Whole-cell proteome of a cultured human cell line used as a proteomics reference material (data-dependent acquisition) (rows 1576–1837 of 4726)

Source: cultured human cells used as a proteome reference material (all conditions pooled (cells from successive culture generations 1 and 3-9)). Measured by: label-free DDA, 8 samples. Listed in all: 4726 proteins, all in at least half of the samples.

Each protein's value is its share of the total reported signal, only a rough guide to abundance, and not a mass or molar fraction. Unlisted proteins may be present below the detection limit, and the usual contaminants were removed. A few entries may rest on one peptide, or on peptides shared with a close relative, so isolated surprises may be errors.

| symbol | description | share (ppm) | seen in |
| --- | --- | --- | --- |
| SRP19 | Signal recognition particle 19 kDa protein | 48 | 8/8 |
| UBA3 | NEDD8-activating enzyme E1 catalytic subunit | 48 | 8/8 |
| RFC4 | Replication factor C subunit 4 | 48 | 8/8 |
| IGF2R | Cation-independent mannose-6-phosphate receptor | 48 | 8/8 |
| ISG15 | Ubiquitin-like protein ISG15 | 48 | 8/8 |
| ENOPH1 | Enolase-phosphatase E1 | 48 | 8/8 |
| COPS8 | COP9 signalosome complex subunit 8 | 48 | 8/8 |
| MGMT | Methylated-DNA--protein-cysteine methyltransferase | 48 | 8/8 |
| MBOAT7 | Membrane-bound acylglycerophosphatidylinositol O-acyltransferase MBOAT7 | 48 | 8/8 |
| SNRNP40 | U5 small nuclear ribonucleoprotein 40 kDa protein | 48 | 8/8 |
| EIF2B1 | Translation initiation factor eIF2B subunit alpha | 48 | 8/8 |
| PRPF3 | U4/U6 small nuclear ribonucleoprotein Prp3 | 48 | 8/8 |
| CMBL | Carboxymethylenebutenolidase homolog | 48 | 8/8 |
| CARHSP1 | Calcium-regulated heat-stable protein 1 | 47 | 8/8 |
| DDX23 | Probable ATP-dependent RNA helicase DDX23 | 47 | 8/8 |
| PNN | Pinin | 47 | 8/8 |
| GLUL | Glutamine synthetase | 47 | 8/8 |
| TMEM14C | Transmembrane protein 14C | 47 | 8/8 |
| SART3 | Spliceosome associated factor 3, U4/U6 recycling protein | 47 | 8/8 |
| AFG3L2 | Mitochondrial inner membrane m-AAA protease component AFG3L2 | 47 | 8/8 |
| RAB8A | Ras-related protein Rab-8A | 47 | 8/8 |
| DDB1 | DNA damage-binding protein 1 | 47 | 8/8 |
| UBL5 | Ubiquitin-like protein 5 | 47 | 7/8 |
| PMVK | Phosphomevalonate kinase | 47 | 8/8 |
| NDUFAF3 | NADH dehydrogenase [ubiquinone] 1 alpha subcomplex assembly factor 3 | 47 | 8/8 |
| LMAN2 | Vesicular integral-membrane protein VIP36 | 47 | 8/8 |
| SMARCC2 | SWI/SNF complex subunit SMARCC2 | 47 | 8/8 |
| PABPC4 | Polyadenylate-binding protein 4 | 46 | 8/8 |
| RDH11 | Retinol dehydrogenase 11 | 46 | 8/8 |
| RAP2B | Ras-related protein Rap-2b | 46 | 8/8 |
| PGP | Glycerol-3-phosphate phosphatase | 46 | 8/8 |
| LRRC47 | Leucine-rich repeat-containing protein 47 | 46 | 8/8 |
| SNW1 | SNW domain-containing protein 1 | 46 | 8/8 |
| VAMP7 | Vesicle-associated membrane protein 7 | 46 | 8/8 |
| EIF4A2 | Eukaryotic initiation factor 4A-II | 46 | 8/8 |
| GPS1 | COP9 signalosome complex subunit 1 | 46 | 8/8 |
| EMC7 | Endoplasmic reticulum membrane protein complex subunit 7 | 46 | 8/8 |
| PRPF31 | U4/U6 small nuclear ribonucleoprotein Prp31 | 46 | 8/8 |
| FAM114A1 | Protein NOXP20 | 46 | 8/8 |
| ATP6AP2 | Renin receptor | 46 | 8/8 |
| YARS2 | Tyrosine--tRNA ligase, mitochondrial | 46 | 8/8 |
| PICALM | Phosphatidylinositol-binding clathrin assembly protein | 46 | 8/8 |
| PPME1 | Protein phosphatase methylesterase 1 | 46 | 8/8 |
| SAR1A | Small COPII coat GTPase SAR1A | 46 | 8/8 |
| SCARB2 | Lysosome membrane protein 2 | 46 | 8/8 |
| PPP1R14B | Protein phosphatase 1 regulatory subunit 14B | 46 | 8/8 |
| CLTB | Clathrin light chain B | 46 | 8/8 |
| SLC25A22 | Mitochondrial glutamate carrier 1 | 45 | 8/8 |
| SLC38A1 | Sodium-coupled neutral amino acid symporter 1 | 45 | 8/8 |
| EMC3 | ER membrane protein complex subunit 3 | 45 | 8/8 |
| PRKAR2A | cAMP-dependent protein kinase type II-alpha regulatory subunit | 45 | 8/8 |
| MRPL53 | Large ribosomal subunit protein mL53 | 45 | 8/8 |
| TRMT10C | tRNA methyltransferase 10 homolog C | 45 | 8/8 |
| PLOD1 | Procollagen-lysine,2-oxoglutarate 5-dioxygenase 1 | 45 | 8/8 |
| DSP | Desmoplakin | 45 | 8/8 |
| THUMPD1 | THUMP domain-containing protein 1 | 45 | 8/8 |
| H2AX | Histone H2AX | 45 | 8/8 |
| PCK2 | Phosphoenolpyruvate carboxykinase [GTP], mitochondrial | 45 | 8/8 |
| SNX27 | Sorting nexin-27 | 45 | 8/8 |
| APIP | Methylthioribulose-1-phosphate dehydratase | 45 | 8/8 |
| TJP2 | Tight junction protein 2 | 45 | 8/8 |
| FKBP2 | Peptidyl-prolyl cis-trans isomerase FKBP2 | 45 | 8/8 |
| LACTB | Serine beta-lactamase-like protein LACTB, mitochondrial | 45 | 8/8 |
| ATP1B3 | Sodium/potassium-transporting ATPase subunit beta-3 | 45 | 8/8 |
| EIF2AK2 | Interferon-induced, double-stranded RNA-activated protein kinase | 45 | 8/8 |
| ECI2 | Enoyl-CoA delta isomerase 2 | 45 | 8/8 |
| SUPT5H | Transcription elongation factor SPT5 | 44 | 8/8 |
| QDPR | Dihydropteridine reductase | 44 | 8/8 |
| OCC1 | Overexpressed in colon carcinoma 1 protein | 44 | 7/8 |
| CRIP2 | Cysteine-rich protein 2 | 44 | 8/8 |
| RAB32 | Ras-related protein Rab-32 | 44 | 8/8 |
| ZRANB2 | Zinc finger Ran-binding domain-containing protein 2 | 44 | 8/8 |
| EMC8 | ER membrane protein complex subunit 8 | 44 | 8/8 |
| CCDC6 | Coiled-coil domain-containing protein 6 | 44 | 8/8 |
| NDUFS1 | NADH-ubiquinone oxidoreductase 75 kDa subunit, mitochondrial | 44 | 8/8 |
| ATP6V1B2 | V-type proton ATPase subunit B, brain isoform | 44 | 8/8 |
| GNL3 | Guanine nucleotide-binding protein-like 3 | 43 | 8/8 |
| SMC1A | Structural maintenance of chromosomes protein 1A | 43 | 8/8 |
| SYAP1 | Synapse-associated protein 1 | 43 | 8/8 |
| PPIH | Peptidyl-prolyl cis-trans isomerase H | 43 | 8/8 |
| LIN7C | Protein lin-7 homolog C | 43 | 8/8 |
| PYCR2 | Pyrroline-5-carboxylate reductase 2 | 43 | 8/8 |
| MAD2L1 | Mitotic spindle assembly checkpoint protein MAD2A | 43 | 8/8 |
| MBOAT1 | Membrane-bound glycerophospholipid O-acyltransferase 1 | 43 | 8/8 |
| CTBP1 | C-terminal-binding protein 1 | 43 | 8/8 |
| GOLM1 | Golgi membrane protein 1 | 43 | 8/8 |
| NNT | NAD(P) transhydrogenase, mitochondrial | 43 | 8/8 |
| LSM12 | Protein LSM12 | 43 | 8/8 |
| CALB2 | Calretinin | 43 | 8/8 |
| NME2P1 | Putative nucleoside diphosphate kinase | 43 | 8/8 |
| WBP11 | WW domain-binding protein 11 | 43 | 8/8 |
| SLC39A7 | Zinc transporter SLC39A7 | 43 | 8/8 |
| SPTLC1 | Serine palmitoyltransferase 1 | 43 | 8/8 |
| CD47 | Leukocyte surface antigen CD47 | 43 | 8/8 |
| SCD | Stearoyl-CoA desaturase | 42 | 8/8 |
| CHMP1B | Charged multivesicular body protein 1b | 42 | 8/8 |
| DHRS9 | Dehydrogenase/reductase SDR family member 9 | 42 | 8/8 |
| SERPINB9 | Serpin B9 | 42 | 8/8 |
| SEPTIN10 | Septin-10 | 42 | 8/8 |
| RPA3 | Replication protein A 14 kDa subunit | 42 | 8/8 |
| TRIR | Telomerase RNA component interacting RNase | 42 | 8/8 |
| CELF1 | CUGBP Elav-like family member 1 | 42 | 8/8 |
| MPST | 3-mercaptopyruvate sulfurtransferase | 42 | 8/8 |
| IDI1 | Isopentenyl-diphosphate Delta-isomerase 1 | 42 | 8/8 |
| GSN | Gelsolin | 42 | 8/8 |
| GET4 | Golgi to ER traffic protein 4 homolog | 42 | 8/8 |
| NUP35 | Nucleoporin NUP35 | 42 | 8/8 |
| RBM4/RBM4B | RNA-binding protein 4 | 42 | 8/8 |
| WDR77 | Methylosome protein WDR77 | 42 | 8/8 |
| URM1 | Ubiquitin-related modifier 1 | 42 | 8/8 |
| ZNF428 | Zinc finger protein 428 | 42 | 8/8 |
| PAPSS2 | Bifunctional 3'-phosphoadenosine 5'-phosphosulfate synthase 2 | 42 | 8/8 |
| NUMA1 | Nuclear mitotic apparatus protein 1 | 41 | 8/8 |
| COPS4 | COP9 signalosome complex subunit 4 | 41 | 8/8 |
| MMGT1 | ER membrane protein complex subunit 5 | 41 | 8/8 |
| NAPG | Gamma-soluble NSF attachment protein | 41 | 8/8 |
| ATF1 | Cyclic AMP-dependent transcription factor ATF-1 | 41 | 6/8 |
| ARL2 | ADP-ribosylation factor-like protein 2 | 41 | 8/8 |
| CNIH1 | Protein cornichon homolog 1 | 41 | 6/8 |
| ALDH18A1 | Delta-1-pyrroline-5-carboxylate synthase | 41 | 8/8 |
| OSBP | Oxysterol-binding protein 1 | 41 | 8/8 |
| PSMG1 | Proteasome assembly chaperone 1 | 41 | 8/8 |
| TMEM65 | Transmembrane protein 65 | 41 | 8/8 |
| RRM1 | Ribonucleoside-diphosphate reductase large subunit | 41 | 8/8 |
| NFYA | Nuclear transcription factor Y subunit alpha | 41 | 8/8 |
| NUP93 | Nuclear pore complex protein Nup93 | 41 | 8/8 |
| PARVA | Alpha-parvin | 41 | 8/8 |
| ADI1 | Acireductone dioxygenase | 41 | 8/8 |
| SDSL | Serine dehydratase-like | 41 | 8/8 |
| QARS1 | Glutamine--tRNA ligase | 41 | 8/8 |
| DRAP1 | Dr1-associated corepressor | 41 | 8/8 |
| COPS2 | COP9 signalosome complex subunit 2 | 41 | 8/8 |
| GRSF1 | G-rich sequence factor 1 | 41 | 8/8 |
| NDUFV2 | NADH dehydrogenase [ubiquinone] flavoprotein 2, mitochondrial | 41 | 8/8 |
| ATAD3A | ATPase family AAA domain-containing protein 3A | 41 | 8/8 |
| PNPT1 | Polyribonucleotide nucleotidyltransferase 1, mitochondrial | 41 | 8/8 |
| GNG10 | Guanine nucleotide-binding protein G(I)/G(S)/G(O) subunit gamma-10 | 40 | 7/8 |
| MSH2 | DNA mismatch repair protein Msh2 | 40 | 8/8 |
| DDX46 | Probable ATP-dependent RNA helicase DDX46 | 40 | 8/8 |
| SLC67A1 | Solute carrier family 67 member A1 | 40 | 8/8 |
| TARS2 | Threonine--tRNA ligase, mitochondrial | 40 | 8/8 |
| SCO1 | Protein SCO1 homolog, mitochondrial | 40 | 8/8 |
| CAD | Multifunctional protein CAD | 40 | 8/8 |
| CYP27A1 | Sterol 26-hydroxylase, mitochondrial | 40 | 8/8 |
| JUP | Junction plakoglobin | 40 | 8/8 |
| DDX27 | Probable ATP-dependent RNA helicase DDX27 | 40 | 8/8 |
| NDUFB4 | NADH dehydrogenase [ubiquinone] 1 beta subcomplex subunit 4 | 40 | 8/8 |
| PYCR3 | Pyrroline-5-carboxylate reductase 3 | 40 | 8/8 |
| TIMM44 | Mitochondrial import inner membrane translocase subunit TIM44 | 40 | 8/8 |
| RBM28 | RNA-binding protein 28 | 40 | 8/8 |
| NDUFS2 | NADH dehydrogenase [ubiquinone] iron-sulfur protein 2, mitochondrial | 39 | 8/8 |
| HDHD3 | Haloacid dehalogenase-like hydrolase domain-containing protein 3 | 39 | 8/8 |
| ALCAM | CD166 antigen | 39 | 8/8 |
| METAP2 | Methionine aminopeptidase 2 | 39 | 8/8 |
| SMS | Spermine synthase | 39 | 8/8 |
| DNASE2 | Deoxyribonuclease-2-alpha | 39 | 8/8 |
| ACOX1 | Peroxisomal acyl-coenzyme A oxidase 1 | 39 | 8/8 |
| SLK | STE20-like serine/threonine-protein kinase | 39 | 8/8 |
| SLC12A7 | Solute carrier family 12 member 7 | 39 | 8/8 |
| TOLLIP | Toll-interacting protein | 39 | 8/8 |
| PRPF4 | U4/U6 small nuclear ribonucleoprotein Prp4 | 39 | 8/8 |
| TMBIM1 | Protein lifeguard 3 | 39 | 8/8 |
| LITAF | Lipopolysaccharide-induced tumor necrosis factor-alpha factor | 39 | 7/8 |
| LARP1 | La-related protein 1 | 39 | 8/8 |
| IPO5 | Importin-5 | 39 | 8/8 |
| SFXN3 | Sideroflexin-3 | 39 | 8/8 |
| SMIM20 | Small integral membrane protein 20 | 39 | 8/8 |
| NUCB1 | Nucleobindin-1 | 38 | 8/8 |
| CWC15 | Spliceosome-associated protein CWC15 homolog | 38 | 8/8 |
| DAP3 | Small ribosomal subunit protein mS29 | 38 | 8/8 |
| RSU1 | Ras suppressor protein 1 | 38 | 8/8 |
| EXOSC2 | Exosome complex component RRP4 | 38 | 8/8 |
| AGTRAP | Type-1 angiotensin II receptor-associated protein | 38 | 8/8 |
| SEPHS1 | Selenide, water dikinase 1 | 38 | 8/8 |
| PPP1R7 | Protein phosphatase 1 regulatory subunit 7 | 38 | 8/8 |
| VPS28 | Vacuolar protein sorting-associated protein 28 homolog | 38 | 8/8 |
| PPT1 | Palmitoyl-protein thioesterase 1 | 38 | 8/8 |
| THOP1 | Thimet oligopeptidase | 38 | 8/8 |
| OPA1 | Dynamin-like GTPase OPA1, mitochondrial | 38 | 8/8 |
| SEPTIN8 | Septin-8 | 38 | 8/8 |
| CPVL | Probable serine carboxypeptidase CPVL | 38 | 8/8 |
| BRIX1 | Ribosome biogenesis protein BRX1 homolog | 38 | 8/8 |
| NAGK | N-acetyl-D-glucosamine kinase | 38 | 8/8 |
| PRPF6 | Pre-mRNA-processing factor 6 | 38 | 8/8 |
| OGDH | 2-oxoglutarate dehydrogenase complex component E1 | 38 | 8/8 |
| OAS3 | 2'-5'-oligoadenylate synthase 3 | 38 | 8/8 |
| MAP2K1 | Dual specificity mitogen-activated protein kinase kinase 1 | 38 | 8/8 |
| AP1G1 | AP-1 complex subunit gamma-1 | 38 | 8/8 |
| ACSL1 | Long-chain-fatty-acid--CoA ligase 1 | 38 | 8/8 |
| TMEM165 | Putative divalent cation/proton antiporter TMEM165 | 38 | 8/8 |
| SRRM2 | Serine/arginine repetitive matrix protein 2 | 38 | 8/8 |
| AP2B1 | AP-2 complex subunit beta | 38 | 8/8 |
| SMARCE1 | SWI/SNF-related matrix-associated actin-dependent regulator of chromatin subfamily E member 1 | 38 | 8/8 |
| CDC42EP4 | Cdc42 effector protein 4 | 37 | 8/8 |
| ME2 | NAD-dependent malic enzyme, mitochondrial | 37 | 8/8 |
| CAB39 | Calcium-binding protein 39 | 37 | 8/8 |
| UPF1 | Regulator of nonsense transcripts 1 | 37 | 8/8 |
| ABCD3 | ATP-binding cassette sub-family D member 3 | 37 | 8/8 |
| FAM98A | Protein FAM98A | 37 | 8/8 |
| RPE | Ribulose-phosphate 3-epimerase | 37 | 8/8 |
| GPATCH4 | G patch domain-containing protein 4 | 37 | 8/8 |
| RPS6KA3 | Ribosomal protein S6 kinase alpha-3 | 37 | 8/8 |
| HARS1 | Histidine--tRNA ligase, cytoplasmic | 37 | 8/8 |
| SNX2 | Sorting nexin-2 | 37 | 8/8 |
| DCTPP1 | dCTP pyrophosphatase 1 | 37 | 8/8 |
| HACD2 | Very-long-chain (3R)-3-hydroxyacyl-CoA dehydratase 2 | 37 | 8/8 |
| NPTN | Neuroplastin | 37 | 8/8 |
| EPS8L2 | Epidermal growth factor receptor kinase substrate 8-like protein 2 | 37 | 8/8 |
| DYNC1LI2 | Cytoplasmic dynein 1 light intermediate chain 2 | 37 | 8/8 |
| EIF2A | Eukaryotic translation initiation factor 2A | 37 | 8/8 |
| DCUN1D1 | DCN1-like protein 1 | 37 | 8/8 |
| CRKL | Crk-like protein | 37 | 8/8 |
| NDUFB6 | NADH dehydrogenase [ubiquinone] 1 beta subcomplex subunit 6 | 37 | 8/8 |
| PLIN2 | Perilipin-2 | 37 | 8/8 |
| DDRGK1 | DDRGK domain-containing protein 1 | 37 | 8/8 |
| SAR1B | Small COPII coat GTPase SAR1B | 37 | 8/8 |
| LRPAP1 | Alpha-2-macroglobulin receptor-associated protein | 37 | 8/8 |
| NDUFA12 | NADH dehydrogenase [ubiquinone] 1 alpha subcomplex subunit 12 | 36 | 8/8 |
| NUFIP2 | FMR1-interacting protein NUFIP2 | 36 | 8/8 |
| LARP4 | La-related protein 4 | 36 | 8/8 |
| SLC39A1 | Zinc transporter ZIP1 | 36 | 8/8 |
| AP1M1 | AP-1 complex subunit mu-1 | 36 | 8/8 |
| MYO1B | Unconventional myosin-Ib | 36 | 8/8 |
| CSNK1A1 | Casein kinase I isoform alpha | 36 | 8/8 |
| AGK | Acylglycerol kinase, mitochondrial | 36 | 8/8 |
| MRPS6 | Small ribosomal subunit protein bS6m | 36 | 8/8 |
| DNAJC2 | DnaJ homolog subfamily C member 2 | 36 | 8/8 |
| MT-ATP8 | ATP synthase F(0) complex subunit 8 | 36 | 7/8 |
| TMED4 | Transmembrane emp24 domain-containing protein 4 | 36 | 8/8 |
| COPS6 | COP9 signalosome complex subunit 6 | 36 | 8/8 |
| CLIC2 | Chloride intracellular channel protein 2 | 36 | 8/8 |
| ARHGDIB | Rho GDP-dissociation inhibitor 2 | 36 | 8/8 |
| DECR2 | Peroxisomal 2,4-dienoyl-CoA reductase [(3E)-enoyl-CoA-producing] | 36 | 8/8 |
| GNAI1 | Guanine nucleotide-binding protein G(i) subunit alpha-1 | 36 | 8/8 |
| EIF1B | Eukaryotic translation initiation factor 1b | 36 | 8/8 |
| SDF2 | Stromal cell-derived factor 2 | 36 | 8/8 |
| MRPS25 | Small ribosomal subunit protein mS25 | 35 | 8/8 |
| HAGH | Hydroxyacylglutathione hydrolase, mitochondrial | 35 | 8/8 |
| RNMT | mRNA cap guanine-N(7) methyltransferase | 35 | 8/8 |
| SEC23A | Protein transport protein Sec23A | 35 | 8/8 |
| MRPS27 | Small ribosomal subunit protein mS27 | 35 | 8/8 |
| SCIN | Scinderin | 35 | 8/8 |
| EEA1 | Early endosome antigen 1 | 35 | 8/8 |
| JMJD6 | Bifunctional arginine demethylase and lysyl-hydroxylase JMJD6 | 35 | 8/8 |
| DYNC1LI1 | Cytoplasmic dynein 1 light intermediate chain 1 | 35 | 8/8 |
| PFKL | ATP-dependent 6-phosphofructokinase, liver type | 35 | 8/8 |
| GOSR2 | Golgi SNAP receptor complex member 2 | 35 | 8/8 |
| RAD23A | UV excision repair protein RAD23 homolog A | 35 | 8/8 |
| RRP1 | Ribosomal RNA processing protein 1 homolog A | 35 | 8/8 |
| PCYT1A | Choline-phosphate cytidylyltransferase A | 35 | 8/8 |
| UBTF | Nucleolar transcription factor 1 | 35 | 8/8 |
| NDUFA13 | NADH dehydrogenase [ubiquinone] 1 alpha subcomplex subunit 13 | 35 | 8/8 |
| PHF6 | PHD finger protein 6 | 35 | 8/8 |
| NCBP1 | Nuclear cap-binding protein subunit 1 | 35 | 8/8 |
| UBE2H | Ubiquitin-conjugating enzyme E2 H | 35 | 8/8 |
| CLPTM1 | Putative lipid scramblase CLPTM1 | 35 | 8/8 |
| BCAP29 | B-cell receptor-associated protein 29 | 35 | 8/8 |
| FLNC | Filamin-C | 35 | 8/8 |
| PDCD10 | Programmed cell death protein 10 | 35 | 8/8 |
| RPF2 | Ribosome production factor 2 homolog | 35 | 8/8 |
| PPP1R2/PPP1R2B | Protein phosphatase inhibitor 2 | 34 | 8/8 |
| LAMTOR3 | Ragulator complex protein LAMTOR3 | 34 | 8/8 |